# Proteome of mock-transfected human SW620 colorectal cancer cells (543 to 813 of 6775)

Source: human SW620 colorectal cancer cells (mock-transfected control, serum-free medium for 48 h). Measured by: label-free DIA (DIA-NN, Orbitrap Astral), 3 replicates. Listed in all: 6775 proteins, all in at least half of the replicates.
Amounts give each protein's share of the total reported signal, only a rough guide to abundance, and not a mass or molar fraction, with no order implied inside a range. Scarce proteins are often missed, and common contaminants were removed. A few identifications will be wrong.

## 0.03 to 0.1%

| gene | protein id | name |
| --- | --- | --- |
| ACO2 | Q99798 | Aconitate hydratase, mitochondrial |
| ADAR | P55265 | Double-stranded RNA-specific adenosine deaminase |
| ALDH7A1 | P49419 | Alpha-aminoadipic semialdehyde dehydrogenase |
| API5 | Q9BZZ5 | Apoptosis inhibitor 5 |
| APRT | P07741 | Adenine phosphoribosyltransferase |
| ARPC5 | O15511 | Actin-related protein 2/3 complex subunit 5 |
| ASNS | P08243 | Asparagine synthetase [glutamine-hydrolyzing] |
| ATP5MF | P56134 | ATP synthase F(0) complex subunit f, mitochondrial |
| ATP5MG | O75964 | ATP synthase F(0) complex subunit g, mitochondrial |
| BZW2 | Q9Y6E2 | eIF5-mimic protein 1 |
| CAND1 | Q86VP6 | Cullin-associated NEDD8-dissociated protein 1 |
| CAPN2 | P17655 | Calpain-2 catalytic subunit |
| CBX3 | Q13185 | Chromobox protein homolog 3 |
| CDC42 | P60953 | Cell division control protein 42 homolog |
| CSNK2B | P67870 | Casein kinase II subunit beta |
| CYB5R3 | P00387 | NADH-cytochrome b5 reductase 3 |
| DENR | O43583 | Density-regulated protein |
| DHX15 | O43143 | ATP-dependent RNA helicase DHX15 |
| EFTUD2 | Q15029 | 116 kDa U5 small nuclear ribonucleoprotein component |
| EIF3F | O00303 | Eukaryotic translation initiation factor 3 subunit F |
| EIF3G | O75821 | Eukaryotic translation initiation factor 3 subunit G |
| EIF3H | O15372 | Eukaryotic translation initiation factor 3 subunit H |
| EIF3L | Q9Y262 | Eukaryotic translation initiation factor 3 subunit L |
| EIF4G2 | P78344 | Eukaryotic translation initiation factor 4 gamma 2 |
| FARSB | Q9NSD9 | Phenylalanine--tRNA ligase beta subunit |
| FUBP3 | Q96I24 | Far upstream element-binding protein 3 |
| GLRX3 | O76003 | Glutaredoxin-3 |
| GSR | P00390 | Glutathione reductase, mitochondrial |
| HARS1 | P12081 | Histidine--tRNA ligase, cytoplasmic |
| HDAC1 | Q13547 | Histone deacetylase 1 |
| HM13 | Q8TCT9 | Signal peptide peptidase |
| HNRNPDL | O14979 | Heterogeneous nuclear ribonucleoprotein D-like |
| HNRNPH3 | P31942 | Heterogeneous nuclear ribonucleoprotein H3 |
| IDH3A | P50213 | Isocitrate dehydrogenase [NAD] subunit alpha, mitochondrial |
| IGF2BP3 | O00425 | Insulin-like growth factor 2 mRNA-binding protein 3 |
| KEAP1 | Q14145 | Kelch-like ECH-associated protein 1 |
| KRAS | P01116 | GTPase KRas |
| LARS1 | Q9P2J5 | Leucine--tRNA ligase, cytoplasmic |
| LUC7L2 | Q9Y383 | Putative RNA-binding protein Luc7-like 2 |
| MAGOH/MAGOHB | P61326 | Protein mago nashi homolog |
| MARCKS | P29966 | Myristoylated alanine-rich C-kinase substrate |
| MCM4 | P33991 | DNA replication licensing factor MCM4 |
| MCM5 | P33992 | DNA replication licensing factor MCM5 |
| MYBBP1A | Q9BQG0 | Myb-binding protein 1A |
| NME2P1 | O60361 | Putative nucleoside diphosphate kinase |
| NOP10 | Q9NPE3 | H/ACA ribonucleoprotein complex subunit 3 |
| NSUN2 | Q08J23 | RNA cytosine C(5)-methyltransferase NSUN2 |
| OTUB1 | Q96FW1 | Ubiquitin thioesterase OTUB1 |
| PABPC4 | Q13310 | Polyadenylate-binding protein 4 |
| PAFAH1B3 | Q15102 | Platelet-activating factor acetylhydrolase IB subunit alpha1 |
| PFAS | O15067 | Phosphoribosylformylglycinamidine synthase |
| PPAT | Q06203 | Amidophosphoribosyltransferase |
| PPID | Q08752 | Peptidyl-prolyl cis-trans isomerase D |
| PPP1CA | P62136 | Serine/threonine-protein phosphatase PP1-alpha catalytic subunit |
| PSMA2 | P25787 | Proteasome subunit alpha type-2 |
| PSMA5 | P28066 | Proteasome subunit alpha type-5 |
| PSMC2 | P35998 | 26S proteasome regulatory subunit 7 |
| PSMD1 | Q99460 | 26S proteasome non-ATPase regulatory subunit 1 |
| PSMD11 | O00231 | 26S proteasome non-ATPase regulatory subunit 11 |
| PSMD3 | O43242 | 26S proteasome non-ATPase regulatory subunit 3 |
| PSMD6 | Q15008 | 26S proteasome non-ATPase regulatory subunit 6 |
| PSME3 | P61289 | Proteasome activator complex subunit 3 |
| RPL31 | P62899 | Large ribosomal subunit protein eL31 |
| S100A13 | Q99584 | Protein S100-A13 |
| SF3A1 | Q15459 | Splicing factor 3A subunit 1 |
| SPTBN1 | Q01082 | Spectrin beta chain, non-erythrocytic 1 |
| STRAP | Q9Y3F4 | Serine-threonine kinase receptor-associated protein |
| TARDBP | Q13148 | TAR DNA-binding protein 43 |
| TTLL12 | Q14166 | Tubulin--tyrosine ligase-like protein 12 |
| TXN | P10599 | Thioredoxin |
| UBA2 | Q9UBT2 | SUMO-activating enzyme subunit 2 |
| UBE2K | P61086 | Ubiquitin-conjugating enzyme E2 K |
| UGDH | O60701 | UDP-glucose 6-dehydrogenase |
| VIL1 | P09327 | Villin-1 |
| VPS26A | O75436 | Vacuolar protein sorting-associated protein 26A |
| VTA1 | Q9NP79 | Vacuolar protein sorting-associated protein VTA1 homolog |

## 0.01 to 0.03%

| symbol | protein id | protein name |
| --- | --- | --- |
| ACOT7 | O00154 | Cytosolic acyl coenzyme A thioester hydrolase |
| ACP1 | P24666 | Low molecular weight phosphotyrosine protein phosphatase |
| AIMP2 | Q13155 | Aminoacyl tRNA synthase complex-interacting multifunctional protein 2 |
| AKR1A1 | P14550 | Aldo-keto reductase family 1 member A1 |
| ANXA1 | P04083 | Annexin A1 |
| ANXA7 | P20073 | Annexin A7 |
| APEH | P13798 | Acylamino-acid-releasing enzyme |
| ARF5 | P84085 | ADP-ribosylation factor 5 |
| ARF6 | P62330 | ADP-ribosylation factor 6 |
| ARGLU1 | Q9NWB6 | Arginine and glutamate-rich protein 1 |
| ASS1 | P00966 | Argininosuccinate synthase |
| ATP1B3 | P54709 | Sodium/potassium-transporting ATPase subunit beta-3 |
| BTF3L4 | Q96K17 | Transcription factor BTF3 homolog 4 |
| BZW1 | Q7L1Q6 | eIF5-mimic protein 2 |
| CACYBP | Q9HB71 | Calcyclin-binding protein |
| CAPN1 | P07384 | Calpain-1 catalytic subunit |
| CBFB | Q13951 | Core-binding factor subunit beta |
| CCAR2 | Q8N163 | Cell cycle and apoptosis regulator protein 2 |
| CD151 | P48509 | CD151 antigen |
| CD63 | P08962 | CD63 antigen |
| CHCHD2 | Q9Y6H1 | Coiled-coil-helix-coiled-coil-helix domain-containing protein 2 |
| CIRBP | Q14011 | Cold-inducible RNA-binding protein |
| CMAS | Q8NFW8 | N-acylneuraminate cytidylyltransferase |
| CNN3 | Q15417 | Calponin-3 |
| CNP | P09543 | 2',3'-cyclic-nucleotide 3'-phosphodiesterase |
| CNPY2 | Q9Y2B0 | Protein canopy homolog 2 |
| COPB1 | P53618 | Coatomer subunit beta |
| COPE | O14579 | Coatomer subunit epsilon |
| COPG1 | Q9Y678 | Coatomer subunit gamma-1 |
| COPZ1 | P61923 | Coatomer subunit zeta-1 |
| CPSF6 | Q16630 | Cleavage and polyadenylation specificity factor subunit 6 |
| CPSF7 | Q8N684 | Cleavage and polyadenylation specificity factor subunit 7 |
| CRYZ | Q08257 | Quinone oxidoreductase |
| CSNK2A1 | P68400 | Casein kinase II subunit alpha |
| CTBP1 | Q13363 | C-terminal-binding protein 1 |
| CTNNB1 | P35222 | Catenin beta-1 |
| CTPS1 | P17812 | CTP synthase 1 |
| CTTN | Q14247 | Src substrate cortactin |
| CYC1 | P08574 | Cytochrome c1, heme protein, mitochondrial |
| DDB2 | Q92466 | DNA damage-binding protein 2 |
| DDX6 | P26196 | Probable ATP-dependent RNA helicase DDX6 |
| DECR1 | Q16698 | 2,4-dienoyl-CoA reductase [(3E)-enoyl-CoA-producing], mitochondrial |
| DHCR7 | Q9UBM7 | 7-dehydrocholesterol reductase |
| DIAPH1 | O60610 | Protein diaphanous homolog 1 |
| DIAPH3 | Q9NSV4 | Protein diaphanous homolog 3 |
| DNAH8 | Q96JB1 | Dynein axonemal heavy chain 8 |
| DNAJC9 | Q8WXX5 | DnaJ homolog subfamily C member 9 |
| DNM3 | Q9UQ16 | Dynamin-3 |
| DPP3 | Q9NY33 | Dipeptidyl peptidase 3 |
| DUT | P33316 | Deoxyuridine 5'-triphosphate nucleotidohydrolase, mitochondrial |
| DYNC1I2 | Q13409 | Cytoplasmic dynein 1 intermediate chain 2 |
| ECH1 | Q13011 | Delta(3,5)-Delta(2,4)-dienoyl-CoA isomerase, mitochondrial |
| EFHD2 | Q96C19 | EF-hand domain-containing protein D2 |
| EIF4H | Q15056 | Eukaryotic translation initiation factor 4H |
| EIF5B | O60841 | Eukaryotic translation initiation factor 5B |
| EPCAM | P16422 | Epithelial cell adhesion molecule |
| ERP29 | P30040 | Endoplasmic reticulum resident protein 29 |
| ESYT1 | Q9BSJ8 | Extended synaptotagmin-1 |
| FAM162A | Q96A26 | Protein FAM162A |
| FAM98B | Q52LJ0 | Protein FAM98B |
| FARSA | Q9Y285 | Phenylalanine--tRNA ligase alpha subunit |
| FKBP11 | Q9NYL4 | Peptidyl-prolyl cis-trans isomerase FKBP11 |
| FKBP5 | Q13451 | Peptidyl-prolyl cis-trans isomerase FKBP5 |
| FKBP9 | O95302 | Peptidyl-prolyl cis-trans isomerase FKBP9 |
| FKBPL | Q9UIM3 | FK506-binding protein-like |
| G3BP2 | Q9UN86 | Ras GTPase-activating protein-binding protein 2 |
| GCN1 | Q92616 | Stalled ribosome sensor GCN1 |
| GET3 | O43681 | ATPase GET3 |
| GFPT1 | Q06210 | Glutamine--fructose-6-phosphate aminotransferase [isomerizing] 1 |
| GGCT | O75223 | Gamma-glutamylcyclotransferase |
| GNL3L | Q9NVN8 | Guanine nucleotide-binding protein-like 3-like protein |
| GOT1 | P17174 | Aspartate aminotransferase, cytoplasmic |
| GRHPR | Q9UBQ7 | Glyoxylate reductase/hydroxypyruvate reductase |
| HACD3 | Q9P035 | Very-long-chain (3R)-3-hydroxyacyl-CoA dehydratase 3 |
| HADH | Q16836 | Hydroxyacyl-coenzyme A dehydrogenase, mitochondrial |
| HADHB | P55084 | Trifunctional enzyme subunit beta, mitochondrial |
| HCFC1 | P51610 | Host cell factor 1 |
| HDLBP | Q00341 | Vigilin |
| HLA-A | P04439 | HLA class I histocompatibility antigen, A alpha chain |
| HLA-C | P10321 | HLA class I histocompatibility antigen, C alpha chain |
| IDH1 | O75874 | Isocitrate dehydrogenase [NADP] cytoplasmic |
| IGF2BP1 | Q9NZI8 | Insulin-like growth factor 2 mRNA-binding protein 1 |
| IMUP | Q9GZP8 | Immortalization up-regulated protein |
| IQGAP1 | P46940 | Ras GTPase-activating-like protein IQGAP1 |
| IST1 | P53990 | IST1 homolog |
| KIF5B | P33176 | Kinesin-1 heavy chain |
| LAD1 | O00515 | Ladinin-1 |
| LMNB2 | Q03252 | Lamin-B2 |
| MACF1 | Q9UPN3 | Microtubule-actin cross-linking factor 1, isoforms 1/2/3/4/5 |
| MACROD1 | Q9BQ69 | ADP-ribose glycohydrolase MACROD1 |
| MAP2K2 | P36507 | Dual specificity mitogen-activated protein kinase kinase 2 |
| MARS1 | P56192 | Methionine--tRNA ligase, cytoplasmic |
| MCM2 | P49736 | DNA replication licensing factor MCM2 |
| MCM3 | P25205 | DNA replication licensing factor MCM3 |
| MCM6 | Q14566 | DNA replication licensing factor MCM6 |
| MCM7 | P33993 | DNA replication licensing factor MCM7 |
| MTAP | Q13126 | S-methyl-5'-thioadenosine phosphorylase |
| MTCH2 | Q9Y6C9 | Mitochondrial carrier homolog 2 |
| MYDGF | Q969H8 | Myeloid-derived growth factor |
| MYH14 | Q7Z406 | Myosin-14 |
| NAMPT | P43490 | Nicotinamide phosphoribosyltransferase |
| NANS | Q9NR45 | N-acetylneuraminate-9-phosphate synthase |
| NARS1 | O43776 | Asparagine--tRNA ligase, cytoplasmic |
| NASP | P49321 | Nuclear autoantigenic sperm protein |
| NDUFA10 | O95299 | NADH dehydrogenase [ubiquinone] 1 alpha subcomplex subunit 10, mitochondrial |
| NDUFS7 | O75251 | NADH dehydrogenase [ubiquinone] iron-sulfur protein 7, mitochondrial |
| NHP2 | Q9NX24 | H/ACA ribonucleoprotein complex subunit 2 |
| NOB1 | Q9ULX3 | RNA-binding protein NOB1 |
| NOP56 | O00567 | Nucleolar protein 56 |
| NPEPPS | P55786 | Puromycin-sensitive aminopeptidase |
| NSFL1C | Q9UNZ2 | NSFL1 cofactor p47 |
| NUDT21 | O43809 | Cleavage and polyadenylation specificity factor subunit 5 |
| NUP155 | O75694 | Nuclear pore complex protein Nup155 |
| NUP93 | Q8N1F7 | Nuclear pore complex protein Nup93 |
| OCIAD2 | Q56VL3 | OCIA domain-containing protein 2 |
| OGDH | Q02218 | 2-oxoglutarate dehydrogenase complex component E1 |
| OXCT1 | P55809 | Succinyl-CoA:3-ketoacid coenzyme A transferase 1, mitochondrial |
| PABPN1 | Q86U42 | Polyadenylate-binding protein 2 |
| PAFAH1B1 | P43034 | Platelet-activating factor acetylhydrolase IB subunit beta |
| PAK2 | Q13177 | Serine/threonine-protein kinase PAK 2 |
| PBDC1 | Q9BVG4 | Protein PBDC1 |
| PDCD10 | Q9BUL8 | Programmed cell death protein 10 |
| PDCD5 | O14737 | Programmed cell death protein 5 |
| PDHA1 | P08559 | Pyruvate dehydrogenase E1 component subunit alpha, somatic form, mitochondrial |
| PDHB | P11177 | Pyruvate dehydrogenase E1 component subunit beta, mitochondrial |
| PDIA6 | Q15084 | Protein disulfide-isomerase A6 |
| PFDN2 | Q9UHV9 | Prefoldin subunit 2 |
| PFKP | Q01813 | ATP-dependent 6-phosphofructokinase, platelet type |
| PFN2 | P35080 | Profilin-2 |
| PGAM5 | Q96HS1 | Serine/threonine-protein phosphatase PGAM5, mitochondrial |
| PIK3C3 | Q8NEB9 | Phosphatidylinositol 3-kinase catalytic subunit type 3 |
| PPP2CA | P67775 | Serine/threonine-protein phosphatase 2A catalytic subunit alpha isoform |
| PQBP1 | O60828 | Polyglutamine-binding protein 1 |
| PRTFDC1 | Q9NRG1 | Phosphoribosyltransferase domain-containing protein 1 |
| PSMB6 | P28072 | Proteasome subunit beta type-6 |
| PSMC4 | P43686 | 26S proteasome regulatory subunit 6B |
| PSMD12 | O00232 | 26S proteasome non-ATPase regulatory subunit 12 |
| PSMD14 | O00487 | 26S proteasome non-ATPase regulatory subunit 14 |
| PSMD2 | Q13200 | 26S proteasome non-ATPase regulatory subunit 2 |
| PSMD5 | Q16401 | 26S proteasome non-ATPase regulatory subunit 5 |
| PSMG1 | O95456 | Proteasome assembly chaperone 1 |
| PYCR1 | P32322 | Pyrroline-5-carboxylate reductase 1, mitochondrial |
| QDPR | P09417 | Dihydropteridine reductase |
| RAB14 | P61106 | Ras-related protein Rab-14 |
| RAC2 | P15153 | Ras-related C3 botulinum toxin substrate 2 |
| RAI14 | Q9P0K7 | Ankycorbin |
| RANBP2 | P49792 | E3 SUMO-protein ligase RanBP2 |
| RANGAP1 | P46060 | Ran GTPase-activating protein 1 |
| RBBP4 | Q09028 | Histone-binding protein RBBP4 |
| RBM12 | Q9NTZ6 | RNA-binding protein 12 |
| RBM14 | Q96PK6 | RNA-binding protein 14 |
| RBM3 | P98179 | RNA-binding protein 3 |
| RBMX | P38159 | RNA-binding motif protein, X chromosome |
| RIPK1 | Q13546 | Receptor-interacting serine/threonine-protein kinase 1 |
| RNPS1 | Q15287 | RNA-binding protein with serine-rich domain 1 |
| RPA1 | P27694 | Replication protein A 70 kDa DNA-binding subunit |
| RPL32 | P62910 | Large ribosomal subunit protein eL32 |
| RPS15 | P62841 | Small ribosomal subunit protein uS19 |
| RPS21 | P63220 | Small ribosomal subunit protein eS21 |
| SCP2 | P22307 | Sterol carrier protein 2 |
| SDHA | P31040 | Succinate dehydrogenase [ubiquinone] flavoprotein subunit, mitochondrial |
| SEC11A | P67812 | Signal peptidase complex catalytic subunit SEC11A |
| SEC61A1 | P61619 | Protein transport protein Sec61 subunit alpha isoform 1 |
| SERPINB1 | P30740 | Leukocyte elastase inhibitor |
| SF3B6 | Q9Y3B4 | Splicing factor 3B subunit 6 |
| SHC1 | P29353 | SHC-transforming protein 1 |
| SKIC2 | Q15477 | Superkiller complex protein 2 |
| SLC25A22 | Q9H936 | Mitochondrial glutamate carrier 1 |
| SLC2A1 | P11166 | Solute carrier family 2, facilitated glucose transporter member 1 |
| SMS | P52788 | Spermine synthase |
| SNRNP200 | O75643 | U5 small nuclear ribonucleoprotein 200 kDa helicase |
| SNRPB2 | P08579 | U2 small nuclear ribonucleoprotein B'' |
| SNRPD1 | P62314 | Small nuclear ribonucleoprotein Sm D1 |
| SNU13 | P55769 | NHP2-like protein 1 |
| SNX3 | O60493 | Sorting nexin-3 |
| SPTAN1 | Q13813 | Spectrin alpha chain, non-erythrocytic 1 |
| SRRT | Q9BXP5 | Serrate RNA effector molecule homolog |
| STRBP | Q96SI9 | Spermatid perinuclear RNA-binding protein |
| STT3A | P46977 | Dolichyl-diphosphooligosaccharide--protein glycosyltransferase subunit STT3A |
| SUGT1 | Q9Y2Z0 | Protein SGT1 homolog |
| SYNE1 | Q8NF91 | Nesprin-1 |
| TCOF1 | Q13428 | Treacle protein |
| TIAL1 | Q01085 | Nucleolysin TIAR |
| TOP1 | P11387 | DNA topoisomerase 1 |
| TSN | Q15631 | Translin |
| TST | Q16762 | Thiosulfate sulfurtransferase |
| UQCRC1 | P31930 | Cytochrome b-c1 complex subunit 1, mitochondrial |
| UQCRC2 | P22695 | Cytochrome b-c1 complex subunit 2, mitochondrial |
| USP5 | P45974 | Ubiquitin carboxyl-terminal hydrolase 5 |
| VDAC3 | Q9Y277 | Non-selective voltage-gated ion channel VDAC3 |
| WDR77 | Q9BQA1 | Methylosome protein WDR77 |
| XPO1 | O14980 | Exportin-1 |
| XRN2 | Q9H0D6 | 5'-3' exoribonuclease 2 |
| ZMPSTE24 | O75844 | CAAX prenyl protease 1 homolog |
| ZNF207 | O43670 | BUB3-interacting and GLEBS motif-containing protein ZNF207 |